## Glyceraldehyde-3-phosphate dehydrogenase (GAPDH) in Macaca mulatta [I2CWU4]

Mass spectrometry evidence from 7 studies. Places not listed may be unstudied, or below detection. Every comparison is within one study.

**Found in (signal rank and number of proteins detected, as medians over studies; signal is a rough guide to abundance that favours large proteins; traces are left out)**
- dorsolateral prefrontal cortex; #1 of 1100 (1 study)
- supramarginal gyrus; #7 of 6200 (1 study)
- hypothalamus; #8 of 6100 (1 study)
- frontal pole; #8 of 6000 (1 study)
- superior temporal gyrus; #8 of 6000 (1 study)
- kidney; #8 of 5900 (1 study)
- duodenum; #10 of 5900 (1 study)
- hippocampus; #10 of 5800 (1 study)
- primary visual cortex; #5 of 1200 (1 study)
- thymus; #13 of 6800 (1 study)
- entorhinal cortex; #7 of 1300 (1 study)
- skeletal muscle; #9 of 2000 (1 study)
- liver; #14 of 4900 (1 study)
- fallopian tube; #17 of 6400 (1 study)
- skin of back; #16 of 5300 (1 study)
- spleen; #18 of 6400 (1 study)
- stomach; #19 of 6600 (1 study)
- adrenal gland; #20 of 7100 (1 study)
- ovary; #16 of 4400 (1 study)
- facial skin; #15 of 3400 (1 study)
- ileocecum; #20 of 5300 (1 study)
- pituitary gland; #24 of 7200 (1 study)
- thyroid gland; #21 of 5000 (1 study)
- lung; #24 of 6200 (1 study)
- cecum; #27 of 6500 (1 study)
- carotid artery; #23 of 4500 (1 study)
- heart; #25 of 3300 (1 study)
- aortic arch; #32 of 4800 (1 study)
- uterus; #32 of 4800 (1 study)
- femoral vein; #35 of 3300 (1 study)
- femoral artery; #42 of 3500 (1 study)
- pancreas; #150 of 5300 (1 study)
- seminal plasma; #100 of 1600 (1 study)
- cerebrospinal fluid; #300 of 750 (1 study)

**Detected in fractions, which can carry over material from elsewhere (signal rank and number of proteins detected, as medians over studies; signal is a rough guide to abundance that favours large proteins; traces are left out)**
- lens nucleus, water-soluble fraction; #15 of 180 (1 study)
- lens nucleus, water-insoluble fraction; #21 of 270 (1 study)
- prefrontal cortex, heat-stable fraction; #200 of 1200 (1 study)
- amniotic fluid, depleted of abundant proteins; #300 of 1300 (1 study)